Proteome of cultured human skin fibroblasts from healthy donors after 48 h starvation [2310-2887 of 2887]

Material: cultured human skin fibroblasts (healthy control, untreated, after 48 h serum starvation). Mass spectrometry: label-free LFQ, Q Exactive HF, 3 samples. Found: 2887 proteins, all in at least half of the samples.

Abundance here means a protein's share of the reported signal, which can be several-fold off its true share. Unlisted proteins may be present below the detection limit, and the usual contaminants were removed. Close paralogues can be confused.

  WDR7  15 ppm
  NPEPL1  15 ppm
  MRPL19  15 ppm
  LIN7C  15 ppm, found in 2 of 3
  FXR2  15 ppm
  AAK1  15 ppm
  BICC1  15 ppm
  LAMTOR4  15 ppm, found in 2 of 3
  CASP3  15 ppm
  RECK  15 ppm, found in 2 of 3
  CLPTM1L  15 ppm
  LGMN  15 ppm
  KIF2A  15 ppm
  STRN3  15 ppm
  SUMO1/SUMO1P1  15 ppm
  BOLA2  15 ppm
  FN3KRP  15 ppm
  MFSD10  15 ppm
  CCAR1  15 ppm
  CHMP1A  15 ppm
  COL8A1  15 ppm, found in 2 of 3
  OSBPL3  15 ppm
  RPA3  15 ppm
  ABRAXAS2  15 ppm
  DNAJB2  15 ppm
  HYCC1  15 ppm
  APOO  15 ppm
  NOMO3/NOMO2  15 ppm
  GNAI1  15 ppm
  LSM3  15 ppm
  TFAM  15 ppm
  PRPSAP1  15 ppm
  GGH  15 ppm
  MAN2B2  15 ppm
  OGA  15 ppm
  GNG5  15 ppm
  SNRPB2  15 ppm
  SEC24B  15 ppm
  UBE2Z  15 ppm
  MIX23  15 ppm
  NUP160  15 ppm
  SLC44A2  15 ppm
  AMDHD2  15 ppm
  MRPL41  15 ppm
  BACC1  15 ppm
  SRRM2  14 ppm
  ENY2  14 ppm
  SPON1  14 ppm
  GOLGA2  14 ppm
  C1S  14 ppm
  BROX  14 ppm, found in 2 of 3
  PPP2R5E  14 ppm
  SURF1  14 ppm
  ANTXR2  14 ppm, found in 2 of 3
  SRRM1  14 ppm
  CYGB  14 ppm
  SHFL  14 ppm
  CFB  14 ppm
  TRMT10C  14 ppm, found in 2 of 3
  NAPRT  14 ppm
  NHLRC2  14 ppm
  KPNA2  14 ppm
  SLC25A46  14 ppm
  ACTR10  14 ppm, found in 2 of 3
  PPIL1  14 ppm, found in 2 of 3
  DHRS1  14 ppm
  SLC27A3  14 ppm
  EPM2AIP1  14 ppm
  L3HYPDH  14 ppm, found in 2 of 3
  ENPP1  14 ppm
  TMEM167A  14 ppm
  MRPS14  14 ppm
  GSTM1/GSTM4  14 ppm, found in 2 of 3
  PREB  14 ppm
  DCUN1D1  14 ppm
  Srsf5  14 ppm
  ABR  14 ppm, found in 2 of 3
  CHMP2A  14 ppm
  ARFGAP2  14 ppm
  CSK  14 ppm
  ERBIN  14 ppm
  CAB39  14 ppm
  U2SURP  14 ppm
  EIF2B1  14 ppm
  FAM114A2  14 ppm
  SH3GLB2  14 ppm
  ASMTL  14 ppm
  DPY30  14 ppm
  MRPS31  14 ppm
  TBCC  14 ppm, found in 2 of 3
  EFHD2  14 ppm
  LSM2  14 ppm
  FAM120B  14 ppm
  SNAP29  14 ppm
  CLCN7  14 ppm
  BCS1L  13 ppm
  USP15  13 ppm
  TANGO2  13 ppm
  TRMT112  13 ppm, found in 2 of 3
  GM2A  13 ppm
  PSEN2/PSEN1  13 ppm
  RDH13  13 ppm
  MTMR6  13 ppm
  RIDA  13 ppm
  DERA  13 ppm
  SCIN  13 ppm, found in 2 of 3
  AGPAT1  13 ppm
  ACOX3  13 ppm
  TRAPPC3  13 ppm
  WNK1  13 ppm
  MEMO1  13 ppm
  ACSS2  13 ppm
  KCMF1  13 ppm
  CHMP3  13 ppm
  GNPNAT1  13 ppm
  PNPLA8  13 ppm
  LARS2  13 ppm
  SSRP1  13 ppm
  UBFD1  13 ppm
  DNAJC7  13 ppm
  NAA50  13 ppm
  HSD11B1  13 ppm
  SLC25A10  13 ppm
  PPP1R21  13 ppm
  MPC1  13 ppm
  ASCC2  13 ppm
  MPC2  13 ppm
  PUDP  13 ppm
  CELF2  13 ppm
  PIEZO1  13 ppm, found in 2 of 3
  ARMH3  13 ppm
  Q6ZSR9 Uncharacterized protein FLJ45252  13 ppm
  IFIH1  13 ppm, found in 2 of 3
  MECR  13 ppm
  PLCB3  13 ppm
  CXCL12  13 ppm
  PRPSAP2  13 ppm
  TOR1A  13 ppm
  AGO2  13 ppm
  NUP153  13 ppm
  NDRG3  13 ppm
  PLD3  13 ppm
  CSTF3  13 ppm
  RUSF1  13 ppm
  TBC1D15  13 ppm
  RAVER1  13 ppm
  EIF2B2  13 ppm
  SULF1  13 ppm, found in 2 of 3
  PSMF1  13 ppm, found in 2 of 3
  DLGAP4  13 ppm
  APP  13 ppm, found in 2 of 3
  UBE3C  13 ppm
  FAM180A  13 ppm
  CCDC6  13 ppm
  TNPO2  12 ppm
  ADAM17  12 ppm
  C8orf82  12 ppm
  NUP107  12 ppm
  RBM12  12 ppm
  CFAP20  12 ppm
  DRAP1  12 ppm
  IKBKG  12 ppm
  CLMP  12 ppm, found in 2 of 3
  RAB4A  12 ppm
  RALY  12 ppm
  DNAJB1  12 ppm
  PIP4K2B  12 ppm
  PTPRA  12 ppm
  JPT1  12 ppm
  HDGFL2  12 ppm, found in 2 of 3
  MRPL3  12 ppm
  TCEAL5/TCEAL3/TCEAL6  12 ppm
  SEPTIN10  12 ppm
  USE1  12 ppm
  QSOX1  12 ppm
  RHBDF1  12 ppm
  RCC2  12 ppm
  PALS2  12 ppm
  NEMF  12 ppm
  MAGED2  12 ppm
  MICU2  12 ppm
  NECTIN2  12 ppm
  TBC1D2B  12 ppm, found in 2 of 3
  MRPL58  12 ppm
  MSRB3  12 ppm
  NASP  12 ppm, found in 2 of 3
  ERAP2  12 ppm, found in 2 of 3
  HSPA2  12 ppm
  GALT  12 ppm
  SRGAP1  12 ppm
  MAPRE3  12 ppm
  CDK4  12 ppm
  RRP12  12 ppm
  Eml1  12 ppm
  RHEB  12 ppm
  SYNJ2BP  12 ppm
  MRPL39  11 ppm
  MT-ND2  11 ppm
  NUFIP2  11 ppm
  CERS2  11 ppm
  LAMB1  11 ppm, found in 2 of 3
  MMAB  11 ppm
  EFR3A  11 ppm
  UBA5  11 ppm, found in 2 of 3
  MT-ND1  11 ppm
  SLC30A7  11 ppm, found in 2 of 3
  CC2D2A  11 ppm, found in 2 of 3
  MAIP1  11 ppm
  MICU1  11 ppm, found in 2 of 3
  DAG1  11 ppm, found in 2 of 3
  SEMA3C  11 ppm, found in 2 of 3
  CD82  11 ppm
  PRUNE2  11 ppm, found in 2 of 3
  OAS1  11 ppm, found in 2 of 3
  GOLT1B  11 ppm
  DOCK1  11 ppm
  RAB4B  11 ppm
  UBE4A  11 ppm
  RABL3  11 ppm
  SEH1L  11 ppm, found in 2 of 3
  TOMM5  11 ppm
  OGT  11 ppm
  STAT5B  11 ppm
  ITGA4  11 ppm, found in 2 of 3
  OGFR  11 ppm
  Ctbp2  11 ppm
  DOCK5  11 ppm
  RP2  11 ppm
  AHR  11 ppm
  ABCA6  11 ppm
  GAPVD1  11 ppm
  SLC27A4  11 ppm
  CDKN2A  11 ppm
  FAM98A  11 ppm, found in 2 of 3
  Clpx  11 ppm
  ZNF207  11 ppm
  TXNRD2  11 ppm
  STX18  11 ppm
  ABHD12  11 ppm
  METTL26  11 ppm
  RPE  11 ppm
  POLR2H  11 ppm, found in 2 of 3
  LRSAM1  11 ppm
  MARCHF5  11 ppm
  STRN  11 ppm
  TBC1D17  10 ppm
  COPS7B  10 ppm, found in 2 of 3
  SUMF1  10 ppm, found in 2 of 3
  SGCE  10 ppm
  HAX1  10 ppm
  EMC10  10 ppm
  ERGIC2  10 ppm, found in 2 of 3
  PPME1  10 ppm
  LRRC32  10 ppm
  MRPS21  10 ppm
  MAGOHB  10 ppm, found in 2 of 3
  DNAJC1  10 ppm
  FRMD6  10 ppm
  COL16A1  10 ppm
  STX16  10 ppm
  BCCIP  10 ppm
  CCDC90B  10 ppm
  MRPS28  10 ppm
  M6PR  10 ppm
  TXLNA  10 ppm
  PTX3  9.9 ppm, found in 2 of 3
  COMMD3  9.9 ppm
  LYPLA1  9.9 ppm, found in 2 of 3
  DCTN5  9.9 ppm
  ANKRD13A  9.9 ppm
  HECTD1  9.9 ppm, found in 2 of 3
  GABARAP/GABARAPL1  9.8 ppm
  RNF170  9.8 ppm
  SMCHD1  9.8 ppm
  DIS3  9.8 ppm
  WDR77  9.8 ppm
  LSM4  9.8 ppm
  PPID  9.8 ppm
  PPP4R1  9.7 ppm
  LIPA  9.7 ppm
  ASPSCR1  9.7 ppm
  BLOC1S2  9.7 ppm
  SPATS2L  9.7 ppm, found in 2 of 3
  TOR1B  9.7 ppm
  WIPI2  9.6 ppm
  GOSR1  9.5 ppm
  ABCA1  9.5 ppm
  TIMM23/TIMM23B  9.5 ppm, found in 2 of 3
  ACAD11  9.5 ppm, found in 2 of 3
  CAMK2G  9.5 ppm
  EVA1B  9.5 ppm, found in 2 of 3
  LSM1  9.5 ppm
  FIP1L1  9.4 ppm, found in 2 of 3
  SERPINB8  9.4 ppm, found in 2 of 3
  ZC3H18  9.4 ppm
  LANCL2  9.4 ppm, found in 2 of 3
  DDX23  9.3 ppm
  NAPG  9.3 ppm
  PSMD10  9.2 ppm
  NELFB  9.2 ppm
  MFGE8  9.2 ppm
  Tmco1  9.2 ppm, found in 2 of 3
  NEU1  9.2 ppm
  TCOF1  9.2 ppm
  NDUFAF4  9.2 ppm
  HSPA13  9.1 ppm
  POLDIP3  9.1 ppm
  IKBKB  9.1 ppm
  HAGH  9.1 ppm, found in 2 of 3
  PRRX1/PRRX2  9 ppm, found in 2 of 3
  GSTZ1  9 ppm, found in 2 of 3
  LARP7  9 ppm, found in 2 of 3
  HEATR5A  9 ppm, found in 2 of 3
  COMMD10  8.9 ppm
  NCDN  8.9 ppm
  LSM5  8.9 ppm, found in 2 of 3
  THUMPD1  8.9 ppm, found in 2 of 3
  CHMP7  8.9 ppm
  POLR1C  8.9 ppm, found in 2 of 3
  ATAD1  8.9 ppm
  FMN2  8.9 ppm, found in 2 of 3
  VTI1A  8.9 ppm, found in 2 of 3
  SNX33  8.9 ppm
  BAG5  8.9 ppm
  HSD3B7  8.8 ppm
  FAM98B  8.8 ppm
  IGF2BP1  8.8 ppm, found in 2 of 3
  ITGA3  8.8 ppm
  PIGT  8.8 ppm, found in 2 of 3
  PSIP1  8.8 ppm, found in 2 of 3
  PARP10  8.8 ppm, found in 2 of 3
  PALM  8.8 ppm, found in 2 of 3
  MRPS16  8.7 ppm, found in 2 of 3
  TAMM41  8.7 ppm
  RBM8A  8.7 ppm
  TMEM11  8.7 ppm, found in 2 of 3
  ARFGAP1  8.7 ppm, found in 2 of 3
  SF3A3  8.7 ppm, found in 2 of 3
  NOP56  8.6 ppm, found in 2 of 3
  ICMT  8.6 ppm
  NUP85  8.6 ppm
  NHERF1  8.6 ppm
  TRIM38  8.6 ppm
  JPT2  8.6 ppm
  PPP6C  8.5 ppm
  MRPS23  8.5 ppm
  NTMT1  8.5 ppm
  PTPN1  8.4 ppm, found in 2 of 3
  SNF8  8.4 ppm, found in 2 of 3
  DCAF8  8.4 ppm
  AUP1  8.3 ppm
  STK10  8.3 ppm
  PSMB9  8.3 ppm, found in 2 of 3
  MRPS2  8.3 ppm
  PABPN1  8.3 ppm
  MRPL17  8.3 ppm
  SERPING1  8.3 ppm, found in 2 of 3
  CUL4A  8.3 ppm
  RNF14  8.3 ppm
  PDS5B  8.3 ppm
  FAM20B  8.3 ppm
  TEX10  8.2 ppm
  PKN2  8.2 ppm, found in 2 of 3
  RAB31  8.2 ppm
  MRPL46  8.2 ppm, found in 2 of 3
  ADGRA2  8.1 ppm, found in 2 of 3
  SLC38A10  8.1 ppm
  BABAM2  8.1 ppm
  MRPL18  8 ppm, found in 2 of 3
  RILPL1  8 ppm
  MRPL2  8 ppm
  FAM234A  8 ppm
  SCFD2  8 ppm, found in 2 of 3
  ARHGAP35  7.9 ppm, found in 2 of 3
  NDUFA11  7.9 ppm
  TPRG1L  7.9 ppm, found in 2 of 3
  CTNNBL1  7.9 ppm
  PCYT2  7.8 ppm, found in 2 of 3
  ALDH1A3  7.8 ppm
  MRPL53  7.8 ppm, found in 2 of 3
  PELO  7.8 ppm, found in 2 of 3
  GOLGA5  7.8 ppm, found in 2 of 3
  CYP20A1  7.8 ppm, found in 2 of 3
  ARMC1  7.7 ppm, found in 2 of 3
  PTP4A2  7.7 ppm
  Mapk9  7.6 ppm
  PCID2  7.6 ppm, found in 2 of 3
  VPS45  7.5 ppm
  LAS1L  7.5 ppm
  SYMPK  7.5 ppm, found in 2 of 3
  RELL1  7.4 ppm, found in 2 of 3
  STUB1  7.4 ppm, found in 2 of 3
  ANGPTL2/ANGPTL1  7.4 ppm
  SERINC1  7.4 ppm, found in 2 of 3
  MTREX  7.3 ppm
  DDX24  7.3 ppm, found in 2 of 3
  DYNLL1  7.3 ppm, found in 2 of 3
  TCERG1  7.3 ppm, found in 2 of 3
  VPS51  7.3 ppm
  SUPV3L1  7.3 ppm
  RBFOX2/RBFOX1  7.3 ppm
  PAXX  7.2 ppm
  MMAA  7.2 ppm, found in 2 of 3
  MRPL1  7.2 ppm, found in 2 of 3
  DKC1  7.2 ppm, found in 2 of 3
  GON7  7.2 ppm
  DOCK11  7.2 ppm, found in 2 of 3
  MIEN1  7.1 ppm, found in 2 of 3
  CTTNBP2NL  7.1 ppm
  DENND10/DENND10P1  7.1 ppm, found in 2 of 3
  TBRG4  7.1 ppm, found in 2 of 3
  CBX5  7 ppm
  TNPO3  7 ppm
  MTA2  7 ppm
  SEPHS1  6.9 ppm, found in 2 of 3
  ISLR  6.9 ppm, found in 2 of 3
  USP10  6.9 ppm, found in 2 of 3
  NOP58  6.8 ppm, found in 2 of 3
  LPGAT1  6.8 ppm, found in 2 of 3
  SYNE3  6.8 ppm
  Celf1  6.8 ppm
  LGALS3BP  6.7 ppm
  SCRN2  6.7 ppm
  TPCN1  6.7 ppm, found in 2 of 3
  HDHD3  6.7 ppm, found in 2 of 3
  HTATIP2  6.6 ppm
  FLAD1  6.6 ppm, found in 2 of 3
  SAFB  6.6 ppm, found in 2 of 3
  AASDHPPT  6.6 ppm, found in 2 of 3
  CCDC127  6.6 ppm, found in 2 of 3
  PUS1  6.5 ppm
  ZC3H15  6.5 ppm
  FHIP2A  6.5 ppm
  GLYR1  6.4 ppm
  Fam50a  6.4 ppm
  SHC1  6.4 ppm
  TMEM65  6.4 ppm
  LPCAT1  6.4 ppm, found in 2 of 3
  CES2  6.3 ppm, found in 2 of 3
  VPS26C  6.3 ppm
  KRAS  6.3 ppm, found in 2 of 3
  DHCR24  6.3 ppm
  Smad4  6.3 ppm, found in 2 of 3
  GDF15  6.2 ppm
  SAMD9  6.2 ppm
  ABAT  6.2 ppm
  ASNS  6.1 ppm
  CDKN2AIP  6.1 ppm, found in 2 of 3
  ABCB7  6.1 ppm, found in 2 of 3
  MFN2  6.1 ppm
  HABP4  6.1 ppm
  GSKIP  6 ppm, found in 2 of 3
  BCL2L1  5.9 ppm, found in 2 of 3
  TOMM34  5.9 ppm, found in 2 of 3
  PAIP1  5.9 ppm
  ACSS3  5.9 ppm, found in 2 of 3
  MYD88  5.9 ppm, found in 2 of 3
  NUDT19  5.9 ppm
  COG8  5.8 ppm, found in 2 of 3
  PSMG1  5.8 ppm
  FNDC3A  5.8 ppm, found in 2 of 3
  ZNF326  5.8 ppm
  BCAT1  5.8 ppm, found in 2 of 3
  EPHB3/EPHB4  5.8 ppm
  TACC1  5.8 ppm, found in 2 of 3
  GMPR2  5.7 ppm, found in 2 of 3
  CRELD1  5.7 ppm
  SLC1A4  5.7 ppm, found in 2 of 3
  GSTT2B/GSTT2  5.7 ppm, found in 2 of 3
  AP1S2  5.7 ppm
  NCS1  5.6 ppm, found in 2 of 3
  STX2  5.6 ppm, found in 2 of 3
  BGN  5.6 ppm
  TMEM38B  5.6 ppm, found in 2 of 3
  KIFBP  5.5 ppm, found in 2 of 3
  RABEP1  5.5 ppm, found in 2 of 3
  TIMMDC1  5.4 ppm
  CERT1  5.4 ppm, found in 2 of 3
  HCCS  5.4 ppm, found in 2 of 3
  GDE1  5.4 ppm
  UGGT2  5.4 ppm, found in 2 of 3
  NAV1  5.4 ppm, found in 2 of 3
  HNMT  5.3 ppm, found in 2 of 3
  MZT2B/MZT2A  5.3 ppm
  SH3D19  5.3 ppm, found in 2 of 3
  TRIM4  5.3 ppm, found in 2 of 3
  OCRL  5.3 ppm, found in 2 of 3
  MOCS3  5.2 ppm, found in 2 of 3
  IRF9  5.2 ppm, found in 2 of 3
  NARS2  5.2 ppm, found in 2 of 3
  TGFBR3  5.2 ppm, found in 2 of 3
  MRPL47  5.2 ppm
  ANKRD28  5.2 ppm
  PPP2R5C  5.1 ppm
  DHCR7  5.1 ppm, found in 2 of 3
  TMEM70  5 ppm, found in 2 of 3
  MRPL45  5 ppm, found in 2 of 3
  EIF2B5  4.9 ppm, found in 2 of 3
  RAB3IL1  4.9 ppm, found in 2 of 3
  Supt5h  4.9 ppm, found in 2 of 3
  LACTB2  4.9 ppm
  NAXD  4.9 ppm, found in 2 of 3
  APOE  4.9 ppm, found in 2 of 3
  wdr26  4.9 ppm, found in 2 of 3
  STARD9  4.9 ppm, found in 2 of 3
  UBL4A  4.8 ppm, found in 2 of 3
  USP47  4.8 ppm, found in 2 of 3
  FUCA1  4.8 ppm
  ACOX2  4.8 ppm, found in 2 of 3
  PSD3  4.8 ppm, found in 2 of 3
  EEFSEC  4.8 ppm, found in 2 of 3
  CRYL1  4.7 ppm, found in 2 of 3
  RIMOC1  4.7 ppm, found in 2 of 3
  RSL1D1  4.7 ppm, found in 2 of 3
  TRIP12  4.7 ppm, found in 2 of 3
  DIP2B  4.6 ppm, found in 2 of 3
  ARHGEF40  4.6 ppm, found in 2 of 3
  PACSIN3  4.6 ppm, found in 2 of 3
  EARS2  4.6 ppm, found in 2 of 3
  MAP7D1  4.5 ppm, found in 2 of 3
  ADAMTSL1  4.5 ppm, found in 2 of 3
  IPO11  4.4 ppm, found in 2 of 3
  CDC42EP1  4.4 ppm, found in 2 of 3
  SAMD9L  4.4 ppm
  GSK3A  4.4 ppm
  LIMCH1  4.4 ppm
  CYP27A1  4.4 ppm, found in 2 of 3
  SLC38A7  4.3 ppm, found in 2 of 3
  TRIM3  4.3 ppm
  GSDMD  4.3 ppm
  NMT2  4.3 ppm, found in 2 of 3
  HTATSF1  4.2 ppm, found in 2 of 3
  NUDCD2  4.2 ppm, found in 2 of 3
  DHX38  4.2 ppm
  USP39  4.2 ppm, found in 2 of 3
  ATP9A  4.1 ppm, found in 2 of 3
  MBLAC2  4.1 ppm, found in 2 of 3
  RINT1  4.1 ppm, found in 2 of 3
  HMBS  4.1 ppm
  TMEM209  4.1 ppm, found in 2 of 3
  SYAP1  4.1 ppm, found in 2 of 3
  ADO  4 ppm
  RNMT  4 ppm, found in 2 of 3
  RHOT1  4 ppm
  MRPS15  3.9 ppm, found in 2 of 3
  CBFB  3.8 ppm, found in 2 of 3
  RRM2B  3.8 ppm, found in 2 of 3
  SCRN3  3.7 ppm, found in 2 of 3
  VAV2  3.4 ppm, found in 2 of 3
  TMBIM6  3.4 ppm, found in 2 of 3
  ATG16L1  3.4 ppm, found in 2 of 3
  PHLDA3  3.3 ppm, found in 2 of 3
  NAT1  3.3 ppm, found in 2 of 3
  TTC7A  3.3 ppm
  CCPG1  3.2 ppm
  TUBGCP2  3.2 ppm, found in 2 of 3
  TRIM56  3.2 ppm, found in 2 of 3
  RAB12  3.2 ppm, found in 2 of 3
  ERMP1  3.2 ppm, found in 2 of 3
  DHTKD1  3.1 ppm, found in 2 of 3
  RRM1  3.1 ppm, found in 2 of 3
  PLSCR4  3.1 ppm, found in 2 of 3
  HAT1  3 ppm, found in 2 of 3
  BRCC3  3 ppm, found in 2 of 3
  NFATC4  3 ppm, found in 2 of 3
  BCAS3  2.9 ppm
  INTS1  2.9 ppm
  ATE1  2.8 ppm, found in 2 of 3
  MSH2  2.7 ppm, found in 2 of 3
  PIP4K2C  2.6 ppm, found in 2 of 3
  GMDS  2.6 ppm, found in 2 of 3
  ZC3HC1  2.5 ppm
  USP34  2.5 ppm
  PPP4C  2.4 ppm, found in 2 of 3
  SOD3  2.4 ppm, found in 2 of 3
  PDE1C  2.1 ppm, found in 2 of 3
  ARHGAP24  2.1 ppm, found in 2 of 3
  SEC23B  1.7 ppm, found in 2 of 3